# pnpla6 – Neuropathy target esterase isoform X1 in Danio rerio

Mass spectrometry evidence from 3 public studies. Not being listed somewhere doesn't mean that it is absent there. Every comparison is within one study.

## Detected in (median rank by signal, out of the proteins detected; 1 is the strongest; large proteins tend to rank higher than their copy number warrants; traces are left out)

- liver  rank 2800 of 5200 (1 study)
- sperm  rank 2900 of 4700 (1 study)
- larval trunk  rank 4000 of 6800 (1 study)